Ubiquitin-like domain-containing protein (SUMO2), Equus caballus

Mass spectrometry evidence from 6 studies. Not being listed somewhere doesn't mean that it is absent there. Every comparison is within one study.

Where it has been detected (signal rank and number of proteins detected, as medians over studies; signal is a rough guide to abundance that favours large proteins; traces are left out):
deep digital flexor tendon  #470 of 3900 (1 study)
common digital extensor tendon  #520 of 3800 (1 study)
superficial digital flexor tendon  #590 of 4600 (1 study)
articular cartilage  #590 of 3000 (1 study)
right atrium  #1300 of 3900 (2 studies, 1100 to 1500)
left ventricle  #1300 of 3600 (2 studies, 1000 to 1600)
left atrium  #1400 of 3800 (2 studies, 1200 to 1500)
right ventricle  #1600 of 4600 (1 study)
endometrium  #1100 of 2000 (1 study)
myofibroblasts  #2100 of 3200 (1 study)